# TG 14:1_15:1_16:1

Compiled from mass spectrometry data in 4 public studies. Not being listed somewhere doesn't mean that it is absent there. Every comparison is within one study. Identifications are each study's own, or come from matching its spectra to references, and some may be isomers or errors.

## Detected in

Angus cells (Canis lupus familiaris)  1 study
CMT27 cells (Canis lupus familiaris)  1 study
head (Drosophila melanogaster)  1 study
white adipose tissue (Homo sapiens)  1 study
ear skin (Mus musculus)  1 study